**Cricetulus griseus Ntmt1 (N-terminal Xaa-Pro-Lys N-methyltransferase 1)**

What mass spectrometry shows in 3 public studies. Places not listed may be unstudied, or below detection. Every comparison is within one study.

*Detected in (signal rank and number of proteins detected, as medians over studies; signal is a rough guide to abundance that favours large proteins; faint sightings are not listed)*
CHO cells | #760 of 1100 (1 study)
CHO-K1 cells | #1700 of 5000 (2 studies, 1400 to 2000)
CHO-K1GS cells | #2300 of 4700 (1 study)